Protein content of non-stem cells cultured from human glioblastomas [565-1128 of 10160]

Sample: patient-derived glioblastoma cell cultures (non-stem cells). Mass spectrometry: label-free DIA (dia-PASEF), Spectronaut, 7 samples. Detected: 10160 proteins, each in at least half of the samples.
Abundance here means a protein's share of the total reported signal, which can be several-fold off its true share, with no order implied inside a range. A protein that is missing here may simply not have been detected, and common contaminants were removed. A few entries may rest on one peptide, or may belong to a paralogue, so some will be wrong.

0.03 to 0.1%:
• Very long-chain specific acyl-CoA dehydrogenase, mitochondrial (ACADVL)
• Aconitate hydratase, mitochondrial (ACO2)
• Fatty acid CoA ligase Acsl3 (ACSL3)
• Actin, alpha skeletal muscle (ACTA1)
• Actin-related protein 2 (ACTR2)
• Protein AHNAK2 (AHNAK2)
• Aldo-keto reductase family 1 member A1 (AKR1A1)
• Adipocyte plasma membrane-associated protein (APMAP)
• ADP-ribosylation factor-like protein 3 (ARL3)
• ATP synthase peripheral stalk subunit b, mitochondrial (ATP5PB)
• V-type proton ATPase subunit d 1 (ATP6V0D1)
• Bleomycin hydrolase (BLMH)
• Biliverdin reductase A (BLVRA)
• Complement component 1 Q subcomponent-binding protein, mitochondrial (C1QBP)
• Calpain-1 catalytic subunit (CAPN1)
• Calcium-regulated heat-stable protein 1 (CARHSP1)
• C-type lectin domain family 4 member K (CD207)
• Clathrin light chain B (CLTB)
• Calponin-2 (CNN2)
• COP9 signalosome complex subunit 9 (COPS9)
• Cytochrome c oxidase subunit 4 isoform 1, mitochondrial (COX4I1)
• Catenin beta-1 (CTNNB1)
• Aspartate--tRNA ligase, cytoplasmic (DARS1)
• Dynactin subunit 2 (DCTN2)
• DNA damage-binding protein 1 (DDB1)
• Probable ATP-dependent RNA helicase DDX6 (DDX6)
• Dihydrolipoyl dehydrogenase, mitochondrial (DLD)
• Dihydrolipoyllysine-residue succinyltransferase component of 2-oxoglutarate dehydrogenase complex, mitochondrial (DLST)
• Dystrophin (DMD)
• Dedicator of cytokinesis protein 7 (DOCK7)
• Cytoplasmic dynein 1 light intermediate chain 2 (DYNC1LI2)
• Dynein light chain roadblock-type 1 (DYNLRB1)
• Eukaryotic translation elongation factor 1 epsilon-1 (EEF1E1)
• Eukaryotic translation initiation factor 2 subunit 2 (EIF2S2)
• Eukaryotic translation initiation factor 3 subunit B (EIF3B)
• Eukaryotic translation initiation factor 3 subunit C (EIF3C)
• Eukaryotic translation initiation factor 4 gamma 1 (EIF4G1)
• Eukaryotic translation initiation factor 4H (EIF4H)
• Endoglin (ENG)
• Epoxide hydrolase 1 (EPHX1)
• Phenylalanine--tRNA ligase alpha subunit (FARSA)
• Farnesyl pyrophosphate synthase (FDPS)
• Beta-galactosidase (GLB1)
• Transmembrane glycoprotein NMB (GPNMB)
• COP9 signalosome complex subunit 1 (GPS1)
• Eukaryotic peptide chain release factor GTP-binding subunit ERF3A (GSPT1)
• Histidine--tRNA ligase, cytoplasmic (HARS1)
• Putative heat shock protein HSP 90-beta 4 (HSP90AB4P)
• Heat shock protein 105 kDa (HSPH1)
• Inverted formin-2 (INF2)
• Ubiquitin-like protein ISG15 (ISG15)
• Protein ERGIC-53 (LMAN1)
• LIM domain only protein 7 (LMO7)
• Leukotriene A-4 hydrolase (LTA4H)
• Microtubule-actin cross-linking factor 1, isoforms 1/2/3/4/5 (MACF1)
• Mesencephalic astrocyte-derived neurotrophic factor (MANF)
• Microtubule-associated protein RP/EB family member 1 (MAPRE1)
• Glutathione S-transferase 3, mitochondrial (MGST3)
• Uroporphyrinogen-III synthase (Mgu)
• Nicotinamide phosphoribosyltransferase (NAMPT)
• N-acetylneuraminate-9-phosphate synthase (NANS)
• Nck-associated protein 1 (NCKAP1)
• Cytochrome c oxidase subunit NDUFA4 (NDUFA4)
• NADH dehydrogenase [ubiquinone] iron-sulfur protein 3, mitochondrial (NDUFS3)
• 2-oxoglutarate dehydrogenase complex component E1 (OGDH)
• Obg-like ATPase 1 (OLA1)
• Platelet-activating factor acetylhydrolase IB subunit alpha2 (PAFAH1B2)
• Alpha-parvin (PARVA)
• 28 kDa heat- and acid-stable phosphoprotein (PDAP1)
• Programmed cell death 6-interacting protein (PDCD6IP)
• PDZ and LIM domain protein 4 (PDLIM4)
• Phosphoglucomutase-1 (PGM1)
• Pleckstrin homology domain-containing family O member 2 (PLEKHO2)
• Prolyl endopeptidase (PREP)
• Protein arginine N-methyltransferase 5 (PRMT5)
• Proteasome subunit beta type-1 (PSMB1)
• 26S proteasome regulatory subunit 6B (PSMC4)
• 26S proteasome non-ATPase regulatory subunit 14 (PSMD14)
• 26S proteasome non-ATPase regulatory subunit 3 (PSMD3)
• 26S proteasome non-ATPase regulatory subunit 4 (PSMD4)
• Proteasome activator complex subunit 2 (PSME2)
• Ras-related protein Rab-14 (RAB14)
• Ras-related protein Rab-6B (RAB6B)
• UV excision repair protein RAD23 homolog B (RAD23B)
• Aminopeptidase B (RNPEP)
• Large ribosomal subunit protein eL15 (RPL15)
• Large ribosomal subunit protein eL27 (RPL27)
• Large ribosomal subunit protein uL29 (RPL35)
• Large ribosomal subunit protein eL42 (RPL36A)
• Small ribosomal subunit protein uS17 (RPS11)
• Small ribosomal subunit protein uS10 (RPS20)
• Small ribosomal subunit protein eS1 (RPS3A)
• Protein S100-A13 (S100A13)
• Serine--tRNA ligase, cytoplasmic (SARS1)
• Protein SEC13 homolog (SEC13)
• Protein transport protein Sec24C (SEC24C)
• Splicing factor 3B subunit 2 (SF3B2)
• S-phase kinase-associated protein 1 (SKP1)
• Spermine synthase (SMS)
• Superoxide dismutase [Mn], mitochondrial (SOD2)
• Signal recognition particle 14 kDa protein (SRP14)
• Signal recognition particle receptor subunit beta (SRPRB)
• Lupus La protein (SSB)
• Translocon-associated protein subunit alpha (SSR1)
• Stomatin-like protein 2, mitochondrial (STOML2)
• Synapsin-1 (SYN1)
• Tubulin-folding cofactor B (TBCB)
• Transmembrane protein 33 (TMEM33)
• Transmembrane protein 43 (TMEM43)
• Protein disulfide-isomerase TMX3 (TMX3)
• Transportin-1 (TNPO1)
• Translationally-controlled tumor protein (TPT1)
• Twinfilin-1 (TWF1)
• Thioredoxin-like protein 1 (TXNL1)
• Ubiquitin-conjugating enzyme E2 K (UBE2K)
• Ubiquitin recognition factor in ER-associated degradation protein 1 (UFD1)
• Y-box-binding protein 3 (YBX3)

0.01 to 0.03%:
• ATP-binding cassette sub-family D member 3 (ABCD3)
• ATP-binding cassette sub-family E member 1 (ABCE1)
• 3-ketoacyl-CoA thiolase, peroxisomal (ACAA1)
• Cytoplasmic aconitate hydratase (ACO1)
• Cytosolic acyl coenzyme A thioester hydrolase (ACOT7)
• Low molecular weight phosphotyrosine protein phosphatase (ACP1)
• Adenosine kinase (ADK)
• Proteasomal ubiquitin receptor ADRM1 (ADRM1)
• Adenylosuccinate synthetase isozyme 2 (ADSS2)
• S-adenosylhomocysteine hydrolase-like protein 1 (AHCYL1)
• Activator of 90 kDa heat shock protein ATPase homolog 1 (AHSA1)
• Apoptosis-inducing factor 1, mitochondrial (AIFM1)
• Aminoacyl tRNA synthase complex-interacting multifunctional protein 1 (AIMP1)
• Aminoacyl tRNA synthase complex-interacting multifunctional protein 2 (AIMP2)
• AH receptor-interacting protein (AIP)
• Aldo-keto reductase family 1 member C1 (AKR1C1)
• Aldo-keto reductase family 7 member A3 (AKR7A3)
• Aflatoxin B1 aldehyde reductase member 4 (AKR7L)
• CD166 antigen (ALCAM)
• Aldehyde dehydrogenase, mitochondrial (ALDH2)
• 4-trimethylaminobutyraldehyde dehydrogenase (ALDH9A1)
• Ankyrin repeat domain-containing protein 12 (ANKRD12)
• Acidic leucine-rich nuclear phosphoprotein 32 family member E (ANP32E)
• Annexin A11 (ANXA11)
• Annexin A7 (ANXA7)
• AP-1 complex subunit gamma-1 (AP1G1)
• AP-3 complex subunit beta-1 (AP3B1)
• AP-3 complex subunit delta-1 (AP3D1)
• Acylamino-acid-releasing enzyme (APEH)
• Apoptosis inhibitor 5 (API5)
• Adenine phosphoribosyltransferase (APRT)
• ADP-ribosylation factor-like protein 8A (ARL8A)
• Actin-related protein 2/3 complex subunit 1B (ARPC1B)
• Actin-related protein 2/3 complex subunit 3 (ARPC3)
• Actin-related protein 2/3 complex subunit 5 (ARPC5)
• Aspartyl/asparaginyl beta-hydroxylase (ASPH)
• Argininosuccinate synthase (ASS1)
• Atlastin-3 (ATL3)
• Copper transport protein ATOX1 (ATOX1)
• ATP synthase F(1) complex subunit delta, mitochondrial (ATP5F1D)
• ATP synthase F(0) complex subunit k, mitochondrial (ATP5MK)
• ATP synthase peripheral stalk subunit OSCP, mitochondrial (ATP5PO)
• V-type proton ATPase subunit C 1 (ATP6V1C1)
• V-type proton ATPase subunit G 1 (ATP6V1G1)
• V-type proton ATPase subunit G 2 (ATP6V1G2)
• V-type proton ATPase subunit H (ATP6V1H)
• BAG family molecular chaperone regulator 3 (BAG3)
• Barrier-to-autointegration factor (BANF1)
• BolA-like protein 2 (BOLA2)
• Bone marrow stromal antigen 2 (BST2)
• Complement C3 (C3)
• Calcium/calmodulin-dependent protein kinase type II subunit alpha (CAMK2A)
• Calcium/calmodulin-dependent protein kinase type II subunit delta (CAMK2D)
• Macrophage-capping protein (CAPG)
• F-actin-capping protein subunit alpha-2 (CAPZA2)
• Cysteine--tRNA ligase, cytoplasmic (CARS1)
• Calpastatin (CAST)
• Caveolae-associated protein 3 (CAVIN3)
• Carbonyl reductase [NADPH] 3 (CBR3)
• Chromobox protein homolog 3 (CBX3)
• CCN family member 1 (CCN1)
• CD151 antigen (CD151)
• CD59 glycoprotein (CD59)
• Major centromere autoantigen B (CENPB)
• Cofilin-2 (CFL2)
• Cysteine-rich hydrophobic domain-containing protein 2 (CHIC2)
• Charged multivesicular body protein 5 (CHMP5)
• Cytoskeleton-associated protein 5 (CKAP5)
• CAP-Gly domain-containing linker protein 1 (CLIP1)
• Putative lipid scramblase CLPTM1 (CLPTM1)
• Clathrin light chain A (CLTA)
• Collagen alpha-1(XII) chain (COL12A1)
• Collagen type XVIII alpha 1 chain (COL18A1)
• Collagen alpha-1(VI) chain (COL6A1)
• Collagen alpha-2(VI) chain (COL6A2)
• Collagen alpha-3(VI) chain (COL6A3)
• Coatomer subunit gamma-1 (COPG1)
• COP9 signalosome complex subunit 2 (COPS2)
• COP9 signalosome complex subunit 4 (COPS4)
• Coronin-1B (CORO1B)
• Cytochrome c oxidase subunit 5B, mitochondrial (COX5B)
• Cytochrome c oxidase subunit 6B1 (COX6B1)
• Copine-1 (CPNE1)
• Copine-3 (CPNE3)
• Carnitine O-palmitoyltransferase 1, liver isoform (CPT1A)
• Cartilage-associated protein (CRTAP)
• Exportin-2 (CSE1L)
• Chondroitin sulfate proteoglycan 4 (CSPG4)
• Catenin delta-1 (CTNND1)
• CTP synthase 1 (CTPS1)
• Cytochrome b5 type B (CYB5B)
• Cytoplasmic FMR1-interacting protein 1 (CYFIP1)
• CYFIP-related Rac1 interactor B (CYRIB)
• Dolichyl-diphosphooligosaccharide--protein glycosyltransferase subunit DAD1 (DAD1)
• DAZ-associated protein 1 (DAZAP1)
• Acyl-CoA-binding protein (DBI)
• Drebrin (DBN1)
• Drebrin-like protein (DBNL)
• ATP-dependent RNA helicase DDX1 (DDX1)
• Probable ATP-dependent RNA helicase DDX17 (DDX17)
• Spliceosome RNA helicase DDX39B (DDX39B)
• Protein DEK (DEK)
• Derlin-1 (DERL1)
• Dehydrogenase/reductase SDR family member 7 (DHRS7)
• ATP-dependent RNA helicase DHX15 (DHX15)
• Diablo IAP-binding mitochondrial protein (DIABLO)
• Dihydrolipoyllysine-residue acetyltransferase component of pyruvate dehydrogenase complex, mitochondrial (DLAT)
• DnaJ homolog subfamily A member 1 (DNAJA1)
• DnaJ homolog subfamily B member 1 (DNAJB1)
• DnaJ homolog subfamily B member 11 (DNAJB11)
• Dynamin-1-like protein (DNM1L)
• Dolichol-phosphate mannosyltransferase subunit 1 (DPM1)
• Dipeptidyl peptidase 3 (DPP3)
• Dystrophin-related protein 2 (DRP2)
• Thymidylate kinase (DTYMK)
• Cytoplasmic dynein 1 intermediate chain 2 (DYNC1I2)
• Cytoplasmic dynein 1 light intermediate chain 1 (DYNC1LI1)
• Dynein light chain 1, cytoplasmic (DYNLL1)
• Ethylmalonyl-CoA decarboxylase (ECHDC1)
• Enoyl-CoA hydratase, mitochondrial (ECHS1)
• Eukaryotic translation initiation factor 1A, Y-chromosomal (EIF1AY)
• Eukaryotic translation initiation factor 1b (EIF1B)
• Eukaryotic translation initiation factor 2A (EIF2A)
• Interferon-induced, double-stranded RNA-activated protein kinase (EIF2AK2)
• Eukaryotic translation initiation factor 2 subunit 3 (EIF2S3)
• Eukaryotic translation initiation factor 3 subunit E (EIF3E)
• Eukaryotic translation initiation factor 3 subunit F (EIF3F)
• Eukaryotic translation initiation factor 3 subunit J (EIF3J)
• Eukaryotic translation initiation factor 3 subunit M (EIF3M)
• Eukaryotic translation initiation factor 4E (EIF4E)
• Eukaryotic translation initiation factor 4 gamma 2 (EIF4G2)
• Eukaryotic translation initiation factor 5 (EIF5)
• ELAV-like protein 1 (ELAVL1)
• Elongin-C (ELOC)
• ER membrane protein complex subunit 1 (EMC1)
• Emerin (EMD)
• Protein enabled homolog (ENAH)
• Endonuclease domain-containing 1 protein (ENDOD1)
• Gamma-enolase (ENO2)
• Enolase-phosphatase E1 (ENOPH1)
• Epidermal growth factor receptor kinase substrate 8 (EPS8)
• Epithelial-stromal interaction protein 1 (EPSTI1)
• Enhancer of rudimentary homolog (ERH)
• Erlin-2 (ERLIN2)
• Extended synaptotagmin-2 (ESYT2)
• Eukaryotic peptide chain release factor subunit 1 (ETF1)
• RNA-binding protein EWS (EWSR1)
• Fumarylacetoacetase (FAH)
• Constitutive coactivator of PPAR-gamma-like protein 1 (FAM120A)
• Phenylalanine--tRNA ligase beta subunit (FARSB)
• Fumarate hydratase, mitochondrial (FH)
• Mitochondrial fission 1 protein (FIS1)
• Peptidyl-prolyl cis-trans isomerase FKBP11 (FKBP11)
• Peptidyl-prolyl cis-trans isomerase FKBP1A (FKBP1A)
• Peptidyl-prolyl cis-trans isomerase FKBP3 (FKBP3)
• Protein flightless-1 homolog (FLII)
• Far upstream element-binding protein 1 (FUBP1)
• Ras GTPase-activating protein-binding protein 1 (G3BP1)
• Trifunctional purine biosynthetic protein adenosine-3 (GART)
• 1,4-alpha-glucan-branching enzyme (GBE1)
• Guanylate-binding protein 2 (GBP2)
• Glutamine--fructose-6-phosphate aminotransferase [isomerizing] 1 (GFPT1)
• GDP-L-fucose synthase (GFUS)
• Gamma-glutamyl hydrolase (GGH)
• Glutaminase kidney isoform, mitochondrial (GLS)
• Glia maturation factor beta (GMFB)
• Guanine nucleotide-binding protein subunit alpha-11 (GNA11)
• Guanine nucleotide-binding protein subunit alpha-13 (GNA13)
• Guanine nucleotide-binding protein G(s) subunit alpha isoforms XLas (GNAS)
• Guanine nucleotide-binding protein G(I)/G(S)/G(T) subunit beta-2 (GNB2)
• Golgi reassembly-stacking protein 2 (GORASP2)
• Aspartate aminotransferase, cytoplasmic (GOT1)
• Probable glutathione peroxidase 8 (GPX8)
• Glyoxylate reductase/hydroxypyruvate reductase (GRHPR)
• GrpE protein homolog 1, mitochondrial (GRPEL1)
• Gelsolin (GSN)
• Guanylate kinase (GUK1)
• Histone H2A type 1 (H2AC11/H2AC20/H2AC18/…)
• Histone H2B type 1-K (H2BC12/H2BC12L/H2BC5/…)
• Very-long-chain (3R)-3-hydroxyacyl-CoA dehydratase 3 (HACD3)
• Hepatoma-derived growth factor-related protein 2 (HDGFL2)
• Hepatocyte growth factor-regulated tyrosine kinase substrate (HGS)
• Hexokinase-1 (HK1)
• HLA class I histocompatibility antigen, C alpha chain (HLA-C)
• High mobility group protein B1 (HMGB1)
• Heterogeneous nuclear ribonucleoprotein A0 (HNRNPA0)
• Heterogeneous nuclear ribonucleoprotein A3 (HNRNPA3)
• Heterogeneous nuclear ribonucleoproteins C1/C2 (HNRNPC)
• Heterogeneous nuclear ribonucleoprotein D-like (HNRNPDL)
• Heterogeneous nuclear ribonucleoprotein F (HNRNPF)
• Heterogeneous nuclear ribonucleoprotein H2 (HNRNPH2)
• Heterogeneous nuclear ribonucleoprotein R (HNRNPR)
• Heterogeneous nuclear ribonucleoprotein U-like protein 1 (HNRNPUL1)
• Heterochromatin protein 1-binding protein 3 (HP1BP3)
• Hippocalcin-like protein 1 (HPCAL1)
• Hypoxanthine-guanine phosphoribosyltransferase (HPRT1)
• Peroxisomal multifunctional enzyme type 2 (HSD17B4)
• 10 kDa heat shock protein, mitochondrial (HSPE1)
• Isoamyl acetate-hydrolyzing esterase 1 homolog (IAH1)
• Isoleucine--tRNA ligase, mitochondrial (IARS2)
• Insulin-degrading enzyme (IDE)
• Isocitrate dehydrogenase [NADP], mitochondrial (IDH2)
• Interferon-induced transmembrane protein 3 (IFITM3)
• Inhibitor of nuclear factor kappa-B kinase-interacting protein (IKBIP)
• Inhibitor of nuclear factor kappa-B kinase subunit epsilon (IKBKE)
• MICOS complex subunit MIC60 (IMMT)
• Inosine-5'-monophosphate dehydrogenase 2 (IMPDH2)
• Importin-4 (IPO4)
• Importin-9 (IPO9)
• Integrin alpha-3 (ITGA3)
• Integrin alpha-V (ITGAV)
• Integrin beta-1 (ITGB1)
• Jhy protein homolog (JHY)
• Lysine--tRNA ligase (KARS1)
• BTB/POZ domain-containing protein KCTD12 (KCTD12)
• Far upstream element-binding protein 2 (KHSRP)
• Kinesin heavy chain isoform 5C (KIF5C)
• Kinesin light chain 1 (KLC1)
• Importin subunit alpha-7 (KPNA6)
• Kinectin (KTN1)
• Ragulator complex protein LAMTOR1 (LAMTOR1)
• Ragulator complex protein LAMTOR3 (LAMTOR3)
• Glutathione S-transferase LANCL1 (LANCL1)
• La-related protein 1 (LARP1)
• Mitochondrial proton/calcium exchanger protein (LETM1)
• Galectin-3 (LGALS3)
• Legumain (LGMN)
• LIM domain and actin-binding protein 1 (LIMA1)
• Vesicular integral-membrane protein VIP36 (LMAN2)
• Lamin-B2 (LMNB2)
• Lon protease homolog, mitochondrial (LONP1)
• Lipoma-preferred partner (LPP)
• Luc7-like protein 3 (LUC7L3)
• Melanoma-associated antigen D2 (MAGED2)
• Dual specificity mitogen-activated protein kinase kinase 1 (MAP2K1)
• Methionine--tRNA ligase, cytoplasmic (MARS1)
• S-adenosylmethionine synthase isoform type-2 (MAT2A)
• Membrane-bound acylglycerophosphatidylinositol O-acyltransferase MBOAT7 (MBOAT7)
• Cell surface glycoprotein MUC18 (MCAM)
• Multiple C2 and transmembrane domain-containing protein 2 (MCTP2)
• Malignant T-cell-amplified sequence 1 (MCTS1)
• MAX gene-associated protein (MGA)
• Microsomal glutathione S-transferase 1 (MGST1)
• Malectin (MLEC)
• MOB kinase activator 1A (MOB1A)
• MOB-like protein phocein (MOB4)
• 3-mercaptopyruvate sulfurtransferase (MPST)
• Large ribosomal subunit protein bL12m (MRPL12)
• ATP synthase F(0) complex subunit a (MT-ATP6)
• Cytochrome c oxidase subunit 2 (MT-CO2)
• S-methyl-5'-thioadenosine phosphorylase (MTAP)
• Myeloid-associated differentiation marker (MYADM)
• Myosin-1 (MYH1)
• Unconventional myosin-VI (MYO6)
• Myopalladin (MYPN)
• Neutral cholesterol ester hydrolase 1 (NCEH1)
• NADH dehydrogenase [ubiquinone] 1 alpha subcomplex subunit 13 (NDUFA13)
• NADH dehydrogenase [ubiquinone] 1 alpha subcomplex subunit 9, mitochondrial (NDUFA9)
• Acyl carrier protein, mitochondrial (NDUFAB1)
• NADH dehydrogenase [ubiquinone] 1 beta subcomplex subunit 11, mitochondrial (NDUFB11)
• NADH-ubiquinone oxidoreductase 75 kDa subunit, mitochondrial (NDUFS1)
• NADH dehydrogenase [ubiquinone] flavoprotein 1, mitochondrial (NDUFV1)
• Serine/threonine-protein kinase Nek7 (NEK7)
• Na(+)/H(+) exchange regulatory cofactor NHE-RF1 (NHERF1)
• Omega-amidase NIT2 (NIT2)
• Nicotinamide N-methyltransferase (NNMT)
• NAD(P) transhydrogenase, mitochondrial (NNT)
• BOS complex subunit NOMO2 (NOMO2)
• Non-POU domain-containing octamer-binding protein (NONO)
• NPC intracellular cholesterol transporter 1 (NPC1)
• GTPase NRas (NRAS)
• Vesicle-fusing ATPase (NSF)
• NSFL1 cofactor p47 (NSFL1C)
• Nucleobindin-1 (NUCB1)
• Nucleobindin-2 (NUCB2)
• Cleavage and polyadenylation specificity factor subunit 5 (NUDT21)
• Osteoclast-stimulating factor 1 (OSTF1)
• Serine/threonine-protein kinase OSR1 (OXSR1)
• Prolyl 3-hydroxylase 3 (P3H3)
• Prolyl 4-hydroxylase subunit alpha-2 (P4HA2)
• Protein kinase C and casein kinase substrate in neurons protein 2 (PACSIN2)
• Bifunctional phosphoribosylaminoimidazole carboxylase/phosphoribosylaminoimidazole succinocarboxamide synthetase (PAICS)
• Poly [ADP-ribose] polymerase 1 (PARP1)
• Protocadherin-19 (PCDH19)
• Proliferating cell nuclear antigen (PCNA)
• Prenylcysteine oxidase 1 (PCYOX1)
• Programmed cell death protein 5 (PDCD5)
• Programmed cell death protein 6 (PDCD6)
• Dual specificity calcium/calmodulin-dependent 3',5'-cyclic nucleotide phosphodiesterase 1A (PDE1A)
• Pyruvate dehydrogenase E1 component subunit alpha, somatic form, mitochondrial (PDHA1)
• Pyridoxal kinase (PDXK)
• Proline-, glutamic acid- and leucine-rich protein 1 (PELP1)
• Prefoldin subunit 5 (PFDN5)
• ATP-dependent 6-phosphofructokinase, muscle type (PFKM)
• Phosphoacetylglucosamine mutase (PGM3)
• Phosphatidylinositol 4-kinase alpha (PI4KA)
• Phosphatidylinositol transfer protein beta isoform (PITPNB)
• Procollagen-lysine,2-oxoglutarate 5-dioxygenase 1 (PLOD1)
• Procollagen-lysine,2-oxoglutarate 5-dioxygenase 2 (PLOD2)
• Multifunctional procollagen lysine hydroxylase and glycosyltransferase LH3 (PLOD3)
• Plexin-B2 (PLXNB2)
• Phosphomannomutase 2 (PMM2)
• Purine nucleoside phosphorylase (PNP)
• NADPH--cytochrome P450 reductase (POR)
• Protein phosphatase 1 regulatory subunit 12A (PPP1R12A)
• Protein phosphatase 1 regulatory subunit 14B (PPP1R14B)
• Phostensin (PPP1R18)
• Protein phosphatase 1 regulatory subunit 7 (PPP1R7)
• Serine/threonine-protein phosphatase 2B catalytic subunit beta isoform (PPP3CB)
• Peroxiredoxin-2 (PRDX2)
• DNA-dependent protein kinase catalytic subunit (PRKDC)
• Ribose-phosphate pyrophosphokinase 1 (PRPS1)
• Phosphoserine aminotransferase (PSAT1)
• Proteasome subunit alpha type-3 (PSMA3)
• Proteasome subunit alpha type-5 (PSMA5)
• Proteasome subunit beta type-3 (PSMB3)
• Proteasome subunit beta type-4 (PSMB4)
• 26S proteasome regulatory subunit 4 (PSMC1)
• 26S proteasome regulatory subunit 10B (PSMC6)
• 26S proteasome non-ATPase regulatory subunit 1 (PSMD1)
• 26S proteasome non-ATPase regulatory subunit 2 (PSMD2)
• 26S proteasome non-ATPase regulatory subunit 5 (PSMD5)
• 26S proteasome non-ATPase regulatory subunit 7 (PSMD7)
• 26S proteasome non-ATPase regulatory subunit 8 (PSMD8)
• 26S proteasome non-ATPase regulatory subunit 9 (PSMD9)
• Inactive tyrosine-protein kinase 7 (PTK7)
• Prothymosin alpha (PTMA)
• Parathymosin (PTMS)
• Transcriptional regulator protein Pur-beta (PURB)
• Glycogen phosphorylase, muscle form (PYGM)
• Ras-related protein Rab-18 (RAB18)
• Ras-related protein Rab-21 (RAB21)
• Ras-related protein Rab-33A (RAB33A)
• Ras-related protein Rab-41 (RAB41)
• Ras-related protein Rab-5B (RAB5B)
• Histone-binding protein RBBP4 (RBBP4)
• Reticulocalbin-2 (RCN2)
• Retinol dehydrogenase 11 (RDH11)
• Protein RER1 (RER1)
• GTP-binding protein Rheb (RHEB)
• Rho-associated protein kinase 2 (ROCK2)
• Large ribosomal subunit protein eL21 (RPL21)
• Large ribosomal subunit protein eL24 (RPL24)
• Large ribosomal subunit protein uL24 (RPL26)
• Large ribosomal subunit protein eL34 (RPL34)
• Large ribosomal subunit protein eL33 (RPL35A)
• Putative ribosomal protein eS10-like (RPS10P5)
• Small ribosomal subunit protein uS19 (RPS15)
• Small ribosomal subunit protein uS8 (RPS15A)
• RNA-splicing ligase RtcB homolog (RTCB)
• RNA transcription, translation and transport factor protein (RTRAF)
• RuvB-like 1 (RUVBL1)
• Sorting and assembly machinery component 50 homolog (SAMM50)
• Small COPII coat GTPase SAR1A (SAR1A)
• Ribosome maturation protein SBDS (SBDS)
• Secretory carrier-associated membrane protein 3 (SCAMP3)
• Secernin-1 (SCRN1)
• Succinate dehydrogenase [ubiquinone] iron-sulfur subunit, mitochondrial (SDHB)
• Protein transport protein Sec31A (SEC31A)
• Protein SET (SET)
• Splicing factor 1 (SF1)
• Splicing factor 3B subunit 3 (SF3B3)
• Sideroflexin-1 (SFXN1)
• Sideroflexin-3 (SFXN3)
• SH3 domain-binding glutamic acid-rich-like protein 3 (SH3BGRL3)
• Endophilin-A2 (SH3GL1)
• Endophilin-A1 (SH3GL2)
• SH3 domain-containing kinase-binding protein 1 (SH3KBP1)
• Serine hydroxymethyltransferase, mitochondrial (SHMT2)
• SID1 transmembrane family member 2 (SIDT2)
• Sodium-dependent phosphate transporter 2 (SLC20A2)
• Electrogenic aspartate/glutamate antiporter SLC25A13, mitochondrial (SLC25A13)
• Long-chain fatty acid transport protein 1 (SLC27A1)
• Clathrin coat assembly protein AP180 (SNAP91)
• Small nuclear ribonucleoprotein Sm D2 (SNRPD2)
• Small nuclear ribonucleoprotein Sm D3 (SNRPD3)
• Small nuclear ribonucleoprotein E (SNRPE)
• Small nuclear ribonucleoprotein F (SNRPF)
• Putative small nuclear ribonucleoprotein G-like protein 15 (SNRPGP15/SNRPG)
• Sorting nexin-2 (SNX2)
• Sorting nexin-3 (SNX3)
• Sorting nexin-5 (SNX5)
• Sorting nexin-6 (SNX6)
• Sorting nexin-9 (SNX9)
• Vinexin (SORBS3)
• C-Jun-amino-terminal kinase-interacting protein 4 (SPAG9)
• Signal peptidase complex subunit 2 (SPCS2)
• Signal peptidase complex subunit 3 (SPCS3)
• Cytospin-A (SPECC1L)
• Sequestosome-1 (SQSTM1)
• Signal recognition particle subunit SRP68 (SRP68)
• Signal recognition particle subunit SRP72 (SRP72)
• Signal recognition particle 9 kDa protein (SRP9)
• Signal transducer and activator of transcription 4 (STAT4)
• Stomatin (STOM)
• Serine-threonine kinase receptor-associated protein (STRAP)
• Syntaxin-7 (STX7)
• Protein SGT1 homolog (SUGT1)
• Inactive C-alpha-formylglycine-generating enzyme 2 (SUMF2)
• Small ubiquitin-related modifier 2 (SUMO2)
• Surfeit locus protein 4 (SURF4)
• Synaptophysin-like protein 1 (SYPL1)
• Transcription initiation factor TFIID subunit 5 (TAF5)
• TAR DNA-binding protein 43 (TARDBP)
• Very-long-chain enoyl-CoA reductase (TECR)
• Transforming growth factor-beta-induced protein ig-h3 (TGFBI)
• Thy-1 membrane glycoprotein (THY1)
• Transmembrane 9 superfamily member 2 (TM9SF2)
• Transmembrane 9 superfamily member 3 (TM9SF3)
• Transmembrane emp24 domain-containing protein 10 (TMED10)
• Voltage-gated monoatomic cation channel TMEM109 (TMEM109)
• Lamina-associated polypeptide 2, isoform alpha (TMPO)
• Thioredoxin-related transmembrane protein 1 (TMX1)
• 182 kDa tankyrase-1-binding protein (TNKS1BP1)
• Target of Myb1 membrane trafficking protein (TOM1)
• Mitochondrial import receptor subunit TOM6 homolog (TOMM6)
• Torsin-1A-interacting protein 1 (TOR1AIP1)
• Tripeptidyl-peptidase 1 (TPP1)
• Nucleoprotein TPR (TPR)
• E3 ubiquitin/ISG15 ligase TRIM25 (TRIM25)
• Thyroid receptor-interacting protein 6 (TRIP6)
• Multifunctional methyltransferase subunit TRM112-like protein (TRMT112)
• Translin (TSN)
• Translocator protein (TSPO)
• Titin (TTN)
• Tubulin alpha chain-like 3 (TUBAL3)
• Twinfilin-2 (TWF2)
• Thioredoxin domain-containing protein 12 (TXNDC12)
• Thioredoxin reductase 3 (TXNRD3)
• SUMO-activating enzyme subunit 2 (UBA2)
• Ubiquitin-associated protein 2-like (UBAP2L)
• SUMO-conjugating enzyme UBC9 (UBE2I)
• Ubiquitin-conjugating enzyme E2 L3 (UBE2L3)
• NEDD8-conjugating enzyme Ubc12 (UBE2M)
• E3 ubiquitin-protein ligase UBR4 (UBR4)
• Regulator of nonsense transcripts 1 (UPF1)
• Cytochrome b-c1 complex subunit 7 (UQCRB)
• Cytochrome b-c1 complex subunit 1, mitochondrial (UQCRC1)
• Cytochrome b-c1 complex subunit 2, mitochondrial (UQCRC2)
• Ubiquitin carboxyl-terminal hydrolase 25 (USP25)
• Ubiquitin carboxyl-terminal hydrolase 9X (USP9X)
• Vesicle-associated membrane protein-associated protein B/C (VAPB)
• Prefoldin subunit 3 (VBP1)
• Vacuolar protein sorting-associated protein 35 (VPS35)
• Xaa-Pro aminopeptidase 1 (XPNPEP1)
• Exportin-T (XPOT)
• Synaptobrevin homolog YKT6 (YKT6)